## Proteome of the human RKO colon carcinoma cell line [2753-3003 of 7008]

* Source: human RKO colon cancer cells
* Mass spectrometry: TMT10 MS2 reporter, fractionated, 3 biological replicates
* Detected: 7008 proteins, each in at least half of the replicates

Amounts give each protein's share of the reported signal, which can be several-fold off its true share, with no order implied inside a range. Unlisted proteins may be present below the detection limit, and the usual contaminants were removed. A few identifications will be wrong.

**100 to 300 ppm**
Gene,Name
AASDHPPT,L-aminoadipate-semialdehyde dehydrogenase-phosphopantetheinyl transferase
ADAM10,Disintegrin and metalloproteinase domain-containing protein 10
AGPAT5,1-acyl-sn-glycerol-3-phosphate acyltransferase epsilon
AKAP17A,A-kinase anchor protein 17A
ANAPC5,Anaphase-promoting complex subunit 5
ARFIP1,Arfaptin-1
ARHGAP21,Rho GTPase-activating protein 21
ARL3,ADP-ribosylation factor-like protein 3
ATAD3A,ATPase family AAA domain-containing protein 3A
ATP5F1E/ATP5F1EP2,"ATP synthase F(1) complex subunit epsilon, mitochondrial"
B4DLN1,Mitochondrial dicarboxylate carrier
CAPN15,Calpain-15
CBLB,E3 ubiquitin-protein ligase CBL-B
CFAP298,Cilia- and flagella-associated protein 298
COG7,Conserved oligomeric Golgi complex subunit 7
CORO1A,Coronin-1A
DNMBP,Dynamin-binding protein
EIF2D,Eukaryotic translation initiation factor 2D
ELP3,Elongator complex protein 3
EXOG,"Nuclease EXOG, mitochondrial"
FUNDC2,FUN14 domain-containing protein 2
GET4,Golgi to ER traffic protein 4 homolog
GMIP,GEM-interacting protein
GRHPR,Glyoxylate reductase/hydroxypyruvate reductase
HMOX1,Heme oxygenase 1
HNRNPLL,Heterogeneous nuclear ribonucleoprotein L-like
IGBP1,Immunoglobulin-binding protein 1
IRF2BP1,Interferon regulatory factor 2-binding protein 1
ITPR2,"Inositol 1,4,5-trisphosphate-gated calcium channel ITPR2"
ITSN1,Intersectin-1
KCTD3,BTB/POZ domain-containing protein KCTD3
KIN,DNA/RNA-binding protein KIN17
LANCL2,LanC-like protein 2
LPIN1,Phosphatidate phosphatase LPIN1
LSS,Lanosterol synthase
MRPL49,Large ribosomal subunit protein mL49
NCSTN,Nicastrin
NECAP1,Adaptin ear-binding coat-associated protein 1
NFRKB,Nuclear factor related to kappa-B-binding protein
NOPCHAP1,NOP protein chaperone 1
NSMCE1,Non-structural maintenance of chromosomes element 1 homolog
NSMCE3,Non-structural maintenance of chromosomes element 3 homolog
NUDT19,Acyl-coenzyme A diphosphatase NUDT19
PCBD1,Pterin-4-alpha-carbinolamine dehydratase
PELO,Protein pelota homolog
POLA2,DNA polymerase alpha subunit B
PPHLN1,Periphilin 1
PRPF39,Pre-mRNA-processing factor 39
PTPRF,Receptor-type tyrosine-protein phosphatase F
PUS7,Pseudouridylate synthase 7 homolog
RALA,Ras-related protein Ral-A
RANBP6,Ran-binding protein 6
RGS10,Regulator of G-protein signaling 10
RTKN,Rhotekin
SCYL1,N-terminal kinase-like protein
SECISBP2L,Selenocysteine insertion sequence-binding protein 2-like
SERPINB9,Serpin B9
SETMAR,Histone-lysine N-methyltransferase SETMAR
SLC29A1,Equilibrative nucleoside transporter 1
SMC6,Structural maintenance of chromosomes protein 6
SPCS2,Signal peptidase complex subunit 2
TANC1,Protein TANC1
TBCD,Tubulin-specific chaperone D
TBL2,Transducin beta-like protein 2
TIMM21,Mitochondrial import inner membrane translocase subunit Tim21
TKFC,Triokinase/FMN cyclase
TLK1,Serine/threonine-protein kinase tousled-like 1
TMEM209,Transmembrane protein 209
TOMM22,Mitochondrial import receptor subunit TOM22 homolog
TRIM32,E3 ubiquitin-protein ligase TRIM32
TRIP4,Activating signal cointegrator 1
UBE4A,Ubiquitin conjugation factor E4 A
UQCRC1,"Cytochrome b-c1 complex subunit 1, mitochondrial"
VPS45,Vacuolar protein sorting-associated protein 45
WDR4,tRNA (guanine-N(7)-)-methyltransferase non-catalytic subunit WDR4
WRN,Bifunctional 3'-5' exonuclease/ATP-dependent helicase WRN
YTHDF3,YTH domain-containing family protein 3
YY1,Transcriptional repressor protein YY1

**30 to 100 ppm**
Gene,Description
ABCD1,ATP-binding cassette sub-family D member 1
ACADSB,"Short/branched chain specific acyl-CoA dehydrogenase, mitochondrial"
AGAP3,"Arf-GAP with GTPase, ANK repeat and PH domain-containing protein 3"
AGMAT,"Guanidino acid hydrolase, mitochondrial"
AK4,"Adenylate kinase 4, mitochondrial"
APIP,Methylthioribulose-1-phosphate dehydratase
ARHGAP17,Rho GTPase-activating protein 17
ARPIN,Arpin
ATN1,Atrophin-1
ATP5MK,"ATP synthase F(0) complex subunit k, mitochondrial"
ATP6V1G1,V-type proton ATPase subunit G 1
BCAT2,"Branched-chain-amino-acid aminotransferase, mitochondrial"
CAMSAP3,Calmodulin-regulated spectrin-associated protein 3
CASC3,Protein CASC3
CCDC85B,Coiled-coil domain-containing protein 85B
CD276,CD276 antigen
CDC16,Cell division cycle protein 16 homolog
CDC23,Cell division cycle protein 23 homolog
CDK5RAP3,CDK5 regulatory subunit-associated protein 3
CDK6,Cyclin-dependent kinase 6
CEP97,Centrosomal protein of 97 kDa
CHDH,"Choline dehydrogenase, mitochondrial"
CHMP1B,Charged multivesicular body protein 1b
CHMP2A,Charged multivesicular body protein 2a
CKS2,Cyclin-dependent kinases regulatory subunit 2
CMSS1,Protein CMSS1
CNPY3,Protein canopy homolog 3
COPG2,Coatomer subunit gamma-2
CTSA,Lysosomal protective protein
CUTA,Protein CutA
DLAT,"Dihydrolipoyllysine-residue acetyltransferase component of pyruvate dehydrogenase complex, mitochondrial"
DNAJC10,DnaJ homolog subfamily C member 10
DPH5,Diphthine methyl ester synthase
DTD1,D-aminoacyl-tRNA deacylase 1
EIF2B1,Translation initiation factor eIF2B subunit alpha
ELL,RNA polymerase II elongation factor ELL
EPS8,Epidermal growth factor receptor kinase substrate 8
EXOC2,Exocyst complex component 2
FAM111A,Serine protease FAM111A
FAM118B,Protein FAM118B
FCF1,rRNA-processing protein FCF1 homolog
FCHO2,F-BAR domain only protein 2
FIP1L1,
FN1,Fibronectin
FTL,Ferritin light chain
GABPA,GA-binding protein alpha chain
GALK1,Galactokinase
GATAD2B,Transcriptional repressor p66-beta
GBA1,Lysosomal acid glucosylceramidase
GINS1,DNA replication complex GINS protein PSF1
GLUL,Glutamine synthetase
GRN,Progranulin
GSTK1,Glutathione S-transferase kappa 1
HACD3,Very-long-chain (3R)-3-hydroxyacyl-CoA dehydratase 3
HARS2,"Histidine--tRNA ligase, mitochondrial"
HEATR5B,HEAT repeat-containing protein 5B
HECTD3,E3 ubiquitin-protein ligase HECTD3
HPDL,4-hydroxyphenylpyruvate dioxygenase-like protein
HPF1,Histone PARylation factor 1
HSPA13,Heat shock 70 kDa protein 13
HSPBP1,Hsp70-binding protein 1
ICE2,Little elongation complex subunit 2
IFRD2,Interferon-related developmental regulator 2
IRGQ,Immunity-related GTPase family Q protein
ITGA2,Integrin alpha-2
KATNB1,Katanin p80 WD40 repeat-containing subunit B1
KIDINS220,Kinase D-interacting substrate of 220 kDa
KLHDC4,Kelch domain-containing protein 4
LRRFIP2,Leucine-rich repeat flightless-interacting protein 2
MCU,"Calcium uniporter protein, mitochondrial"
MED12,Mediator of RNA polymerase II transcription subunit 12
MED30,Mediator of RNA polymerase II transcription subunit 30
MIB1,E3 ubiquitin-protein ligase MIB1
MTF2,Metal-response element-binding transcription factor 2
MTHFS,5-formyltetrahydrofolate cyclo-ligase
MTR,Methionine synthase
NAE1,NEDD8-activating enzyme E1 regulatory subunit
NDE1,Nuclear distribution protein nudE homolog 1
NDUFS8,"NADH dehydrogenase [ubiquinone] iron-sulfur protein 8, mitochondrial"
NMI,N-myc-interactor
NSD1,"Histone-lysine N-methyltransferase, H3 lysine-36 specific"
NSD3,Histone-lysine N-methyltransferase NSD3
NSUN4,5-cytosine rRNA methyltransferase NSUN4
NT5C2,Cytosolic purine 5'-nucleotidase
NUDT15,Nucleotide triphosphate diphosphatase NUDT15
ORC4,Origin recognition complex subunit 4
OSBPL11,Oxysterol-binding protein-related protein 11
OSBPL1A,Oxysterol-binding protein-related protein 1
PABPN1,Polyadenylate-binding protein 2
PACS1,Phosphofurin acidic cluster sorting protein 1
PAFAH1B2,Platelet-activating factor acetylhydrolase IB subunit alpha2
PARVB,Beta-parvin
PHKA1,"Phosphorylase b kinase regulatory subunit alpha, skeletal muscle isoform"
PHPT1,14 kDa phosphohistidine phosphatase
PI4KA,Phosphatidylinositol 4-kinase alpha
PIGS,GPI-anchor transamidase component PIGS
PIK3R1,Phosphatidylinositol 3-kinase regulatory subunit alpha
POGZ,Pogo transposable element with ZNF domain
PPIF,"Peptidyl-prolyl cis-trans isomerase F, mitochondrial"
PPM1B,Protein phosphatase 1B
PPP1CB,Serine/threonine-protein phosphatase PP1-beta catalytic subunit
PPP4C,Serine/threonine-protein phosphatase 4 catalytic subunit
PRELID1,"PRELI domain-containing protein 1, mitochondrial"
PRPF38B,Pre-mRNA-splicing factor 38B
RAC1,Ras-related C3 botulinum toxin substrate 1
RAD23A,UV excision repair protein RAD23 homolog A
RAD51AP1,RAD51-associated protein 1
RBMXL1,"RNA binding motif protein, X-linked-like-1"
RFK,Riboflavin kinase
RHOA,Transforming protein RhoA
RNF169,E3 ubiquitin-protein ligase RNF169
RNGTT,mRNA-capping enzyme
RPIA,Ribose-5-phosphate isomerase
RPS19BP1,Active regulator of SIRT1
RPS25,Small ribosomal subunit protein eS25
RSRC2,Arginine/serine-rich coiled-coil protein 2
RYBP,RING1 and YY1-binding protein
SAP30BP,SAP30-binding protein
SCAMP3,Secretory carrier-associated membrane protein 3
SHMT1,"Serine hydroxymethyltransferase, cytosolic"
SLAIN2,SLAIN motif-containing protein 2
SLC16A1,Monocarboxylate transporter 1
SLC25A15,Mitochondrial ornithine transporter 1
SMAD5/SMAD1,Mothers against decapentaplegic homolog 5
SNF8,Vacuolar-sorting protein SNF8
SNRPG/SNRPGP15,Small nuclear ribonucleoprotein G
SNUPN,Snurportin-1
SPIN1,Spindlin-1
SRSF10,Serine/arginine-rich splicing factor 10
SSR4,Translocon-associated protein subunit delta
STARD7,"StAR-related lipid transfer protein 7, mitochondrial"
SUCLG1,"Succinate--CoA ligase [ADP/GDP-forming] subunit alpha, mitochondrial"
SUMO1,Small ubiquitin-related modifier 1
TAF5,Transcription initiation factor TFIID subunit 5
TAF6L,TAF6-like RNA polymerase II p300/CBP-associated factor-associated factor 65 kDa subunit 6L
TBC1D10B,TBC1 domain family member 10B
TDRD3,Tudor domain-containing protein 3
TERF1,Telomeric repeat-binding factor 1
THOC3,THO complex subunit 3
TIMM13,Mitochondrial import inner membrane translocase subunit Tim13
TMA16,Translation machinery-associated protein 16
TMED9,Transmembrane emp24 domain-containing protein 9
TMEM38B,Trimeric intracellular cation channel type B
TMX1,Thioredoxin-related transmembrane protein 1
TOMM5,Mitochondrial import receptor subunit TOM5 homolog
TOX4,TOX high mobility group box family member 4
TRAFD1,TRAF-type zinc finger domain-containing protein 1
TRAPPC8,Trafficking protein particle complex subunit 8
TRIM26,Tripartite motif-containing protein 26
TVP23B/TVP23C,Golgi apparatus membrane protein TVP23 homolog B
UBA3,NEDD8-activating enzyme E1 catalytic subunit
UBE2Q1,Ubiquitin-conjugating enzyme E2 Q1
UBR1,E3 ubiquitin-protein ligase UBR1
UBXN6,UBX domain-containing protein 6
UQCRQ,Cytochrome b-c1 complex subunit 8
USP32,Ubiquitin carboxyl-terminal hydrolase 32
VPS28,Vacuolar protein sorting-associated protein 28 homolog
VPS36,Vacuolar protein-sorting-associated protein 36
VPS50,Syndetin
VTA1,Vacuolar protein sorting-associated protein VTA1 homolog
VTI1B,Vesicle transport through interaction with t-SNAREs homolog 1B
WAC,WW domain-containing adapter protein with coiled-coil
WDR5,WD repeat-containing protein 5
WDR74,WD repeat-containing protein 74
XRCC1,DNA repair protein XRCC1
YWHAB,14-3-3 protein beta/alpha
ZC3H3,Zinc finger CCCH domain-containing protein 3
ZC3H7B,Zinc finger CCCH domain-containing protein 7B
ZCCHC3,Zinc finger CCHC domain-containing protein 3
ZFC3H1,Zinc finger C3H1 domain-containing protein
ZFTRAF1,Zinc finger TRAF-type-containing protein 1
ZMAT2,Zinc finger matrin-type protein 2
ZNF512,Zinc finger protein 512